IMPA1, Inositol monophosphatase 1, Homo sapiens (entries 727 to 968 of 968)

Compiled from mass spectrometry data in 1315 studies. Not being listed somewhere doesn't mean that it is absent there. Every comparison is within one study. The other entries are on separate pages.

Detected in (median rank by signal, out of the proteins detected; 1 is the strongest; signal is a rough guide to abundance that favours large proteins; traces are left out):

• LM3 cells | no. 2700 of 5300 (1 study)
• primary hepatocytes | no. 2700 of 5400 (2 studies, 2500 to 3000)
• ABC-1 cells | no. 2100 of 3300 (1 study)
• renal proximal tubular epithelial cells (Homo sapiens with BK polyomavirus) | no. 3200 of 7500 (1 study)
• NCI-H1568 cells | no. 3200 of 7200 (1 study)
• RPMI-8226 cells | no. 2900 of 6200 (2 studies, 2800 to 3100)
• trophectoderm stem cells | no. 2100 of 3000 (1 study)
• naive pluripotent stem cells | no. 2500 of 4300 (1 study)
• A549 cells (Homo sapiens with Human adenovirus C serotype 5) | no. 2800 of 5600 (1 study)
• 293T cells | no. 2800 of 5400 (2 studies, 1600 to 3900)
• UT-7 cells | no. 2900 of 5900 (1 study)
• Calu-3 cells | no. 3300 of 7400 (2 studies, 2600 to 4000)
• GP2d cells | no. 3000 of 6200 (1 study)
• low-grade serous ovarian cancer cells | no. 2200 of 3400 (1 study)
• adipose-derived stem cells | no. 2100 of 3100 (1 study)
• OECM-1 cells | no. 3100 of 6700 (1 study)
• Expi293F cells | no. 2200 of 3400 (1 study)
• HCC1937 cells | no. 2500 of 4100 (1 study)
• hematopoietic stem cells | no. 2300 of 3500 (1 study)
• NT2-D1 cells | no. 2800 of 4800 (1 study)
• LX-2 cells | no. 3400 of 7300 (2 studies, 3200 to 3600)
• GSC456 glioblastoma stem cells | no. 3300 of 7000 (1 study)
• D283 Med cells | no. 3900 of 9600 (1 study)
• SCaBER cells | no. 3000 of 5400 (1 study)
• Caco-2 cells (Homo sapiens with Severe acute respiratory syndrome coronavirus 2) | no. 3000 of 5200 (3 studies, 2100 to 3300)
• Burkitt lymphoma tumor | no. 2900 of 4900 (1 study)
• HMC3 cells | no. 3800 of 8100 (2 studies, 2700 to 4900)
• OV231 cells | no. 3700 of 7200 (1 study)
• LNCaP AI cells | no. 3700 of 6700 (1 study)
• hepatic stellate cells | no. 3600 of 6400 (1 study)
• 293T cells (Homo sapiens with Severe acute respiratory syndrome coronavirus 2) | no. 4000 of 7600 (1 study)
• LS174T cells | no. 3600 of 6000 (1 study)
• Huh7 cells (Homo sapiens with Severe acute respiratory syndrome coronavirus 2) | no. 3600 of 5900 (2 studies, 2700 to 4400)
• astrocytes (Homo sapiens with Severe acute respiratory syndrome coronavirus 2) | no. 3500 of 5600 (1 study)
• HBEC3-KT cells | no. 3200 of 4600 (1 study)
• temporal cortex | no. 3400 of 5300 (1 study)
• SK-BR-3 cells | no. 3500 of 5600 (1 study)
• astrocytes (Homo sapiens with Human immunodeficiency virus 1 with Severe acute respiratory syndrome coronavirus 2) | no. 3600 of 5600 (1 study)
• SU.86.86 cells | no. 4400 of 7900 (1 study)
• valve interstitial cells | no. 4500 of 7600 (1 study)

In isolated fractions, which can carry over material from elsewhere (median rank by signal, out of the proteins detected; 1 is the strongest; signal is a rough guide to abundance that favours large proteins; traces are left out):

• hippocampus, lysis buffer extract | no. 96 of 4300 (1 study)
• HCC4018 cells, culture medium | no. 140 of 1500 (1 study)
• brain, total lysate | no. 150 of 1100 (1 study)
• hippocampus, RIPA buffer extract | no. 340 of 4200 (1 study)
• iPSC-derived motor neurons, synaptosomes | no. 340 of 3300 (1 study)
• LNCaP cells, extracellular vesicles | no. 400 of 3800 (1 study)
• white matter, extracellular vesicles | no. 390 of 3500 (1 study)
• neutrophils, cytosol | no. 300 of 1500 (1 study)
• MHCC97L cells, culture medium | no. 270 of 1100 (1 study)
• Brodmann area 39 cortex, sarkosyl-insoluble fraction | no. 310 of 1200 (1 study)
• retina, lysis buffer extract | no. 630 of 4400 (1 study)
• SW480 cells, culture medium | no. 700 of 5100 (1 study)
• LS1034 cells, culture medium | no. 760 of 5700 (1 study)
• fibroblasts, cytosol | no. 810 of 6100 (1 study)
• RKO cells, culture medium | no. 480 of 2200 (1 study)
• MDA-MB-231 cells, cytosol | no. 670 of 4200 (1 study)
• frontal cortex, aggregate-depleted supernatant | no. 410 of 1500 (1 study)
• fibroblasts, cytosol (Homo sapiens with Murine respirovirus) | no. 830 of 5900 (1 study)
• 3D bone model, culture medium | no. 520 of 2300 (1 study)
• HCT116 cells, cytoplasm | no. 600 of 2700 (1 study)
• HCT116 cells, culture medium | no. 580 of 2400 (2 studies, 560 to 600)
• MDA-MB-231 cells, culture medium | no. 650 of 2700 (3 studies, 370 to 870)
• PANC-1 cells, culture medium | no. 680 of 2800 (1 study)
• pancreatic ductal adenocarcinoma cells, secretome | no. 720 of 3100 (1 study)
• HUVEC, culture medium | no. 730 of 3100 (1 study)
• LoVo cells, culture medium | no. 600 of 2100 (1 study)
• Huh7 cells, cytoplasm | no. 1000 of 5700 (1 study)
• HEK293F cells, cytoplasm | no. 1000 of 5700 (1 study)
• spinal cord, synaptoneurosomes | no. 990 of 5500 (1 study)
• COLO 205 cells, culture medium | no. 640 of 2200 (1 study)
• mesenchymal stromal cells, extracellular vesicles | no. 640 of 2200 (1 study)
• MDS-L cells, nucleus | no. 670 of 2400 (1 study)
• seminal plasma, extracellular vesicles | no. 650 of 2200 (1 study)
• MDA-MB-231 cells, membranes | no. 930 of 4300 (1 study)
• retina, RIPA buffer extract | no. 980 of 4600 (1 study)
• engineered vascular tissue, soluble extract | no. 1300 of 8100 (1 study)
• Jurkat cells, extracellular vesicles | no. 990 of 4600 (1 study)
• pancreatic cancer cell lines, cell surface | no. 880 of 3600 (1 study)
• SU-DHL-5 cells, chromatin | no. 910 of 3400 (1 study)
• MOLM-14 cells, extracellular vesicles | no. 830 of 2800 (1 study)
• iPSC-derived astrocytes, culture medium | no. 880 of 3100 (1 study)
• IMR-90 cells, soluble fraction | no. 1300 of 7100 (1 study)
• HBEC34-KT cells, culture medium | no. 1200 of 5000 (1 study)
• cerebral cortex, synaptoneurosomes | no. 1200 of 5400 (1 study)
• neuroblastoma xenograft, plasma membrane | no. 1100 of 4400 (1 study)
• colorectal cancer cell lines, culture medium | no. 1100 of 4100 (1 study)
• lung cancer cell lines, culture medium | no. 1100 of 4100 (1 study)
• MDA-MB-231 cells, nucleus | no. 1200 of 4600 (1 study)
• cancer-associated fibroblasts, culture medium | no. 1200 of 4100 (1 study)
• angular gyrus, sarkosyl-insoluble fraction | no. 1600 of 7500 (1 study)
• A549 cells, late endosomes (Homo sapiens with Influenza A virus) | no. 1700 of 7200 (1 study)
• foreskin fibroblasts, cytoplasm | no. 1600 of 5900 (1 study)

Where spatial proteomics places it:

• cytosol | U2OS cells, Flp-In 293 cells, HEK293 cells, SGBS adipocytes, SGBS preadipocytes, THP-1 cells, iNeurons, iPSC-CMs, A549 cells

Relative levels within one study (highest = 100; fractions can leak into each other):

• HCC1419 cells 100, HCC38 cells 38, HCC1143 cells 27, MDA-MB-157 cells 23, down to MCF7 cells 16
• MDA-MB-231 cells 100, BT-549 cells 94, HCC1599 cells 76, HCC1937 cells 66, down to MDA-MB-468 cells 49
• RKO cells 100, HT-29 cells 67, induced pluripotent stem cells 38
• KG-1 cells 100, MOLM-13 cells 75, MM1 cells 58, RS4;11 cells 56, down to UT-7 cells 13
• SK-MEL-1 cells 100, SH-4 cells 78, A375 cells 52, SK-MEL-3 cells 45, down to RPMI-7951 cells 22
• SUP-B15 cells 100, TALL-104 cells 93, COG-LL-402h cells 88, MOLT-3 cells 82, down to MHH-CALL-3 cells 35
• TT cells 100, COR-L24 cells 65, KYSE-270 cells 17, SU.86.86 cells 7
• Jurkat cells 100, SK-N-AS cells 75, HEK293T cells 54, CAL-33 cells 38
• HCT116 cells 100, U2OS cells 86, RPE1 cells 59, HEK293T cells 52
• Huh7 cells 100, SNU-387 cells 85, PLC/PRF/5 cells 81, Hep3B cells 74, down to HuH-6 cells 31
• LPS141 cells 100, Jurkat cells 76, NCI-H2030 cells 72, SK-MEL-147 cells 55, down to MCF7 cells 16
• U266 cells extracellular vesicles 100, H929 cells extracellular vesicles 35, MM.1S cells extracellular vesicles 9
• PANC-1 cells 100, Panc 10.05 cells 84, SW1990 cells 67, AsPC-1 cells 60, down to MIA PaCa-2 cells 33
• Jurkat cells 100, RKO cells 100, LNCaP cells 49, U2OS cells 41, down to MCF7 cells 5
• Huh7 cells 100, SNU-387 cells 83, PLC/PRF/5 cells 81, Hep3B cells 73, down to Huh-6 cells 31
• KURAMOCHI cells 100, SK-OV-3 cells 72, ES-2 cells 70, A2780 cells 69, down to OVSAHO cells 31
• fractions of neural stem cells: cytosol 100, whole 81, nucleus 17
• MDA-MB-231 cells 100, BT-549 cells 74, MCF10A cells 43
• fractions of MDA-MB-231 cells: large extracellular vesicles 100, blebbisomes 65, motile vesicles 63, small extracellular vesicles 35

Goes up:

• 22Rv1 prostate cancer cells vs benign RWPE-1 cells, both in MEM [human 22Rv1 prostate cancer cells vs human RWPE-1 benign prostate epithelial cells]: 2.1-fold (n=3)
• dBET6-resistant vs parental [human A1847 ovarian cancer cells]: 1.8-fold (n=4)
• actinomycin D + nutlin-3a vs untreated [human A549 lung carcinoma cells (lysate)]: 4.9-fold (n=3)
• 24 h after induction vs uninduced, both DMSO vehicle [chromatin fraction of human BLaER1 cells]: 1.7-fold (n=3)
• BT-549 triple-negative breast cancer cells vs non-tumorigenic MCF-10A cells [human BT-549 breast cancer cells vs human MCF-10A breast epithelial cells]: 1.6-fold (n=9)
• RS-35d (20 µM, 24 h) vs DMSO vehicle [human BxPC-3 pancreatic ductal adenocarcinoma cells]: 5.3-fold (n=3)
• SARS-CoV-2 infection (24 h) vs mock [human Calu-3 cells]: 1.6-fold (n=3)
• tazemetostat vs DMSO, wild-type HIV-1 infection [human CD4+ T cells infected in vitro with wild-type HIV-1]: 1.5-fold (n=6)
• day 70 vs day 0 of differentiation [human cerebral organoids derived from stem cells]: 1.5-fold (n=4)
• day 120 vs day 0 of differentiation [human cerebral organoids derived from stem cells]: 1.6-fold (n=4)
• differentiated cells vs stem cells [differentiated epithelial cells of human colon organoids grown in vitro vs stem cells of human colon organoids grown in vitro]: 2.5-fold (n=3)
• neurons vs neural progenitor cells [cortical neurons differentiated from human induced pluripotent stem cells vs neural progenitor cells differentiated from human induced pluripotent stem cells]: 1.7-fold (n=6)
• cortical organoids (IDMA medium) vs undifferentiated iPSCs [10-week cortical organoids differentiated from human induced pluripotent stem cells vs human induced pluripotent stem cells (UCLiOO017-A-1 line)]: 1.9-fold (n=3)
• cortical organoids (BrainPhys medium) vs undifferentiated iPSCs [10-week cortical organoids differentiated from human induced pluripotent stem cells vs human induced pluripotent stem cells (UCLiOO017-A-1 line)]: 1.8-fold (n=3)
• 14 days of differentiation (PBS) vs undifferentiated [human neural stem cells differentiated in culture for 14 days vs human neural stem cells in culture]: 1.7-fold (n=3)
• 90 days of differentiation vs undifferentiated stem cells [human neocortex-derived neuroepithelial stem cell cultures]: 1.8-fold (n=3)
• 120 days of differentiation vs undifferentiated stem cells [human neocortex-derived neuroepithelial stem cell cultures]: 2-fold (n=2)
• embryoid bodies vs iPSCs [embryoid bodies differentiated from human hi12 iPSCs vs human hi12 induced pluripotent stem cells]: 1.4-fold (n=3)
• 5 µM FRB44 vs untreated [patient-derived GNS166 glioma stem cells cultured as adherent neural stem cell cultures]: 1.8-fold (n=4)
• 5 µM FRB56 vs untreated [patient-derived GNS166 glioma stem cells cultured as adherent neural stem cell cultures]: 2-fold (n=4)
• gefitinib-resistant HCC827/GR vs parental HCC827 [human HCC827 lung adenocarcinoma cells]: 1.6-fold (n=3)
• MG132 vs DMSO in cysteine-free medium [human HEK293T cells]: 1.7-fold (n=4)
• 14 days on 2D polystyrene vs day 0 [CD34-positive hematopoietic stem cells from mobilized peripheral blood of healthy donors, expanded in vitro]: 1.7-fold (n=4)
• 14 days on 3D PDMS scaffolds vs day 0 [CD34-positive hematopoietic stem cells from mobilized peripheral blood of healthy donors, expanded in vitro]: 1.7-fold (n=4)
• 10 µM tebufenpyrad vs DMSO solvent control, 24 h [culture medium of differentiated human HepaRG cells]: 2.3-fold (n=3)
• day 20 of HC3X differentiation vs day 0 undifferentiated [human induced pluripotent stem cells undergoing hepatogenic differentiation]: 1.5-fold (n=4)
• HNF4A DNA-binding domain deletion vs wild type, at day 9 [hepatic progenitor cells (day 9 of differentiation) derived from human embryonic stem cells]: 1.9-fold (n=4)
• HNF4A DNA-binding domain deletion vs wild type, at day 16 [immature hepatocytes (day 16 of differentiation) derived from human embryonic stem cells]: 2-fold (n=4)
• day 7 vs day 0 of differentiation [human imBMEP-A immortalized bone marrow erythroid progenitor cells]: 2.7-fold (n=8)
• replicative senescent vs proliferative [NP-40-insoluble fraction of human IMR90 lung fibroblasts]: 1.6-fold (n=4)
• Ngn2-induced neurons (18 days) vs hiPSCs [human hiPSC-derived Ngn2-induced neurons vs human hiPSCs]: 5-fold (n=2)
• differentiation time point 10 vs time point 1 [human iPSC-derived NGN2-induced glutamatergic neurons]: 3.2-fold (n=2)
• day 2 vs day 0 of neuronal differentiation [H9 human embryonic stem cells differentiating into induced neurons by NGN2 induction]: 1.3-fold (n=2)
• day 4 vs day 0 of neuronal differentiation [H9 human embryonic stem cells differentiating into induced neurons by NGN2 induction]: 1.4-fold (n=2)
• day 6 vs day 0 of neuronal differentiation [H9 human embryonic stem cells differentiating into induced neurons by NGN2 induction]: 1.5-fold (n=2)
• day 8 vs day 0 of neuronal differentiation [H9 human embryonic stem cells differentiating into induced neurons by NGN2 induction]: 1.7-fold (n=2); this study has 2 more such comparisons
• 9 days of differentiation vs undifferentiated iPSCs [human iPSC-derived NGN2-induced glial-free excitatory neurons (igNeurons) differentiated from iPSCs]: 4.4-fold (n=3)
• day 40 neurons vs undifferentiated iPSCs [human iPSC-derived NGN2-induced glial-free excitatory neurons (igNeurons) differentiated from iPSCs]: 5.4-fold (n=3)
• day 7 of neuronal induction vs undifferentiated iPSCs [human iPSC-derived cells carrying doxycycline-inducible NGN2, cultured feeder-free]: 3.1-fold (n=3)
• day 14 of neuronal induction vs undifferentiated iPSCs [human iPSC-derived cells carrying doxycycline-inducible NGN2, cultured feeder-free]: 2.4-fold (n=3)
• day 60 vs day 5 of maturation, wild type [human iPSC-derived cardiomyocytes]: 2.8-fold (n=3)
• day 3 of neuronal differentiation vs undifferentiated iPSCs [human KOLF2.1J iPSCs differentiated into neurons in culture]: 1.6-fold (n=5)
• day 7 of neuronal differentiation vs undifferentiated iPSCs [human KOLF2.1J iPSCs differentiated into neurons in culture]: 2.6-fold (n=5)
• day 10 of neuronal differentiation vs undifferentiated iPSCs [human KOLF2.1J iPSCs differentiated into neurons in culture]: 3.8-fold (n=5)
• day 14 of neuronal differentiation vs undifferentiated iPSCs [human KOLF2.1J iPSCs differentiated into neurons in culture]: 4.5-fold (n=5); this study has 2 more such comparisons
• day 3 vs day 0 of doxycycline-induced NGN3 differentiation [human NGN3-inducible iPSC-derived neurons (NGN3m line) differentiated in culture]: 1.7-fold (n=3)
• basal-out suspension culture vs Matrigel culture, both in differentiation medium for 6 days [human jejunal enteroids derived from adult stem cells]: 2.5-fold (n=4)
• apical-out suspension culture vs Matrigel culture, both in differentiation medium for 6 days [human jejunal enteroids derived from adult stem cells]: 2.4-fold (n=4)
• chromophobe renal cell carcinoma tumour vs adjacent healthy kidney tissue [adjacent non-tumour kidney tissue from patients with chromophobe renal cell carcinoma]: 2.2-fold (n=10)
• hepatocellular carcinoma tumor vs adjacent non-tumor tissue [liver tissue from patients with hepatocellular carcinoma]: 1.7-fold (n=124)
• lymphocyte-rich hepatocellular carcinoma vs adjacent normal tissue [formalin-fixed paraffin-embedded liver tissue from patients with hepatocellular carcinoma]: 1.6-fold (n=13)
• severe alcohol-related hepatitis vs healthy liver [RIPA-soluble protein fraction of human liver tissue]: 2.1-fold (n=11)
• alcohol-related cirrhosis vs healthy liver [RIPA-soluble protein fraction of human liver tissue]: 2-fold (n=11)
• LNCaP prostate cancer cells vs benign RWPE-1 cells, both in MEM [human LNCaP prostate cancer cells vs human RWPE-1 benign prostate epithelial cells]: 2.7-fold (n=3)
• day 15 of differentiation vs day 0, wild type [human LUHMES cells differentiated towards neurons in culture]: 3.1-fold (n=3)
• STARD7 shRNA knockdown vs control shRNA [human MCF7 breast cancer cells]: 2.3-fold (n=3)
• palbociclib (7 days) vs DMSO, serum-free medium for the last 24 h [human MDA-MB-231 breast cancer cells]: 1.3-fold (n=3)
• palbociclib (7 days) vs DMSO [serum-free culture medium of human MDA-MB-231 breast cancer cells]: 1.5-fold (n=3)
• MDA-MB-231 triple-negative breast cancer cells vs non-tumorigenic MCF-10A cells [human MDA-MB-231 breast cancer cells vs human MCF-10A breast epithelial cells]: 2.2-fold (n=9)
• 100 nM crenolanib vs DMSO control [extracellular vesicles secreted by human MOLM-14 acute myeloid leukemia cells]: 1.4-fold (n=3)
• 10 nM crenolanib plus 50 nM HPI-1 vs DMSO control [extracellular vesicles secreted by human MOLM-14 acute myeloid leukemia cells]: 1.3-fold (n=3)
• differentiation time point 10 vs time point 1 [human iPSC-derived patterned motor neurons]: 3.1-fold (n=2)
• 5 uM brequinar (7 days) vs DMSO [human PaTu-8902 pancreatic cancer cells]: 1.7-fold (n=3)
• PC3 prostate cancer cells vs benign RWPE-1 cells, both in MEM [human PC3 prostate cancer cells vs human RWPE-1 benign prostate epithelial cells]: 3.1-fold (n=3)
• day 8 vs day 0 of neuronal induction, 2D culture [human ReNcell neural stem cells differentiated into neurons]: 2.5-fold (n=2)
• day 18 vs day 0 of neuronal induction, 2D culture [human ReNcell neural stem cells differentiated into neurons]: 2.7-fold (n=2)
• differentiated vs undifferentiated, wild type [human SH-SY5Y neuroblastoma cells]: 1.9-fold (n=3)
• differentiation for 10 days vs undifferentiated, wild type [human SH-SY5Y neuroblastoma cells]: 2-fold (n=3)
• abrocitinib 4 weeks vs before treatment, lesional skin [skin tape strips from adults with moderate-to-severe atopic dermatitis, abrocitinib arm]: 2.9-fold (n=11)
• 500 nM decitabine vs untreated [human SKOV3-IP1 ovarian cancer cells]: 1.9-fold (n=3)
• early-onset Alzheimer's disease vs age-matched cognitively unimpaired younger controls [post-mortem middle temporal lobe grey matter from human donors]: 2.4-fold (n=11)
• TNF plus cycloheximide (24 h) vs before treatment [culture supernatant of human THP-1 cells]: 1.7-fold (n=4)
• U266 EVs vs MM.1s EVs [extracellular vesicles from human U266 multiple myeloma cells vs extracellular vesicles from human MM.1s multiple myeloma cells]: 11-fold (n=3)

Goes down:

• osteogenic induction for 14 days vs growth medium (day 0), mock control cells [human ASC/TERT1 adipose-derived mesenchymal stem cells carrying an empty vector]: 1.6-fold (n=3)
• osteogenic induction for 14 days vs growth medium (day 0), control shRNA cells [human ASC/TERT1 adipose-derived mesenchymal stem cells carrying a control shRNA vector]: 1.7-fold (n=3)
• EBV infection (2 days) vs uninfected [primary B cells isolated from human peripheral blood and cultured]: 1.4-fold (n=3)
• EBV infection (4 days) vs uninfected [primary B cells isolated from human peripheral blood and cultured]: 1.9-fold (n=3)
• EBV infection (7 days) vs uninfected [primary B cells isolated from human peripheral blood and cultured]: 2.1-fold (n=3)
• EBV infection (14 days) vs uninfected [primary B cells isolated from human peripheral blood and cultured]: 1.9-fold (n=3)
• EBV infection (28 days) vs uninfected [primary B cells isolated from human peripheral blood and cultured]: 2-fold (n=3)
• colorectal cancer tumor vs adjacent normal tissue [colon tissue from colorectal cancer patients]: 1.5-fold (n=45)
• colorectal adenocarcinoma vs matched benign colonic mucosa [colorectal adenocarcinoma tissue of colorectal cancer patients vs colonic mucosa of colorectal cancer patients]: 1.6-fold (n=15)
• DAP5 shRNA knockdown vs non-targeting shRNA [human H9 embryonic stem cells grown on Matrigel after passage on mouse feeder fibroblasts]: 3.3-fold (n=4)
• cPDS vs untreated [human HEK293T cells]: 1.9-fold (n=5)
• MG132 (from 2 h after infection) vs no MG132, in vaccinia virus infection at 12 h [human HFFF-TERT fibroblasts]: 1.5-fold (n=3)
• aneurysm tissue without thrombus vs control aorta [infrarenal abdominal aorta tissue from human adults]: 2-fold (n=5)
• day 5 vs day 3 of doxycycline-induced NGN3 differentiation [human NGN3-inducible iPSC-derived neurons (NGN3m line) differentiated in culture]: 1.9-fold (n=3)
• HSV-1 (MOI 1, 5 days) vs mock infection [human iPSC-derived (KOLF2.1J) neurons differentiated for 21 days]: 1.5-fold (n=3)
• day 7 of differentiation vs day 0 iPSCs [human Ff-I01 iPSCs differentiated into hepatocyte-like cells in 2D culture]: 2.2-fold (n=3)
• day 9 of differentiation vs day 0 iPSCs [human Ff-I01 iPSCs differentiated into hepatocyte-like cells in 2D culture]: 1.9-fold (n=3)
• day 11 of differentiation vs day 0 iPSCs [human Ff-I01 iPSCs differentiated into hepatocyte-like cells in 2D culture]: 2.8-fold (n=3)
• day 13 of differentiation vs day 0 iPSCs [human Ff-I01 iPSCs differentiated into hepatocyte-like cells in 2D culture]: 3.5-fold (n=3); this study has 2 more such comparisons
• chronic BRAF-inhibitor resistant vs parental, both DMSO-treated [human K029A melanoma cells]: 2.6-fold (n=3)
• tamoxifen-resistant (TAMR) vs parental, both serum-starved and unstimulated [human MCF7 breast cancer cells]: 1.5-fold (n=3)
• long-term zinc treatment vs untreated [human PC-3 prostate cancer cells]: 1.8-fold (n=3)
• STAU1 knockdown vs control [human RD embryonal rhabdomyosarcoma cells]: 2.3-fold (n=3)
• fixed for 20 min (1) vs fresh [single human RKO cells]: 1.5-fold (n=17)
• 7 days after wounding vs 1 day after wounding [full-thickness skin biopsies from leg wounds of healthy older adults]: 1.4-fold (n=14)
• primary ciliary dyskinesia vs cystic fibrosis before therapy [sputum of adults and adolescents]: 1.7-fold (n=29)
• Pladienolide B (1.5 nM, 48 h) vs untreated [human SW620 colorectal adenocarcinoma cells]: 1.3-fold (n=3)

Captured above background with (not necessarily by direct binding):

• APEX2-ULK1 vs APEX2 alone, both with FIP200 siRNA [APEX2 proximity-labelling streptavidin pull-downs from human HEK293 Flp-In T-REx cells]: 2.3-fold (n=3)
• Flag-UBL3 pull-down vs Flag empty vector [anti-FLAG pull-downs from human MDA-MB-231 cells]: quantified only in Flag-UBL3 (n=3)

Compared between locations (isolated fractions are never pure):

• late vs early endosomes, infected without amphotericin B [Homo sapiens A549 cells]: 2-fold higher (n=3)
• density fraction 4 (endo-lysosomal-enriched EVs) vs fraction 1 (plasma membrane-enriched EVs) [extracellular vesicles isolated by density gradient from postmortem brain tissue of individuals with Alzheimer's disease]: 2.2-fold lower (n=8)
• density fraction 7 (mitochondria-enriched EVs) vs fraction 4 (endo-lysosomal-enriched EVs) [extracellular vesicles isolated by density gradient from postmortem brain tissue of individuals with Alzheimer's disease]: 2-fold lower (n=8)
• density fraction 8 vs fraction 1 [extracellular vesicles isolated by density gradient from postmortem brain tissue of individuals with Alzheimer's disease]: 2.9-fold lower (n=5)
• nucleus vs cytosol, resting cells [Homo sapiens CD4+ T cells]: 4.7-fold lower (n=3)
• membrane/organelle fraction vs cytosol, resting cells [Homo sapiens CD4+ T cells]: 3.3-fold lower (n=3)
• isolated cerebral vessels vs bulk cortical tissue [cortical brain tissue of healthy adult humans]: 4.9-fold lower (n=4)
• FOXJ1-positive vs FOXJ1-negative epithelium [laser-microdissected epithelial cells from human fallopian tube lesions and high-grade serous carcinoma]: 1.6-fold higher (n=25)
• fibroblasts vs iPSCs [Homo sapiens]: 1.6-fold higher (n=3)
• HCT116 vs HCT15 cells, both with BSA vehicle [Homo sapiens]: 3.7-fold higher (n=6)
• HT-29 cells vs iPSCs [Homo sapiens]: 1.7-fold higher (n=3)
• hiPS cells vs HEK293 cells, both carrying inducible KRAB-dCas9 [Homo sapiens]: 2.7-fold lower (n=3)
• KURAMOCHI vs OVSAHO cells [Homo sapiens]: 3.2-fold higher (n=6)
• KURAMOCHI vs CAOV3 cells [Homo sapiens]: 2-fold higher (n=6)
• liver sinusoidal endothelial cells vs hepatocytes [Homo sapiens]: 3.3-fold higher (n=3)
• MoVes vs small EVs [extracellular vesicles from human MDA-MB-231 breast cancer cells]: 1.8-fold higher (n=3)
• monocytes vs CD8+ T cells [Homo sapiens]: 2.8-fold lower (n=4)
• nucleus vs whole cell input [human neural stem cells]: 4.3-fold lower (n=4)
• nucleus vs cytosol [human neural stem cells]: 5.5-fold lower (n=4)
• hSYN1::dTomato+ neurons vs SOX2::EGFP+ progenitors at day 40 [Homo sapiens]: 1.3-fold higher (n=3)
• hSYN1::dTomato+ neurons vs SOX2::EGFP+ progenitors at day 60 [Homo sapiens]: 1.4-fold higher (n=3)
• hSYN1::dTomato+ neurons vs SOX2::EGFP+ progenitors at day 120 [Homo sapiens]: 1.4-fold higher (n=3)
• stroma vs tumor epithelium [Homo sapiens]: 1.8-fold higher (n=15)
• PC3 vs 22RV1 cells, both vehicle controls in full medium [Homo sapiens]: 3.5-fold higher (n=2)
• RKO cells vs iPSCs [Homo sapiens]: 2.6-fold higher (n=3)
• white matter vs cortex in control brain [laser-microdissected formalin-fixed post-mortem human brain tissue]: 1.8-fold higher (n=3)

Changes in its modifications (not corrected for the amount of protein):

• K61 acetylation (P29218): HDAC3 knockout with catalytically inactive HDAC3 vs wild type [human HAP1 cells]: 1.4-fold lower (n=3)
• S37 phosphorylation (P29218): 8 days vs 0 min of differentiation [human pluripotent stem cells differentiating into cerebral organoids]: 1.3-fold higher (n=4)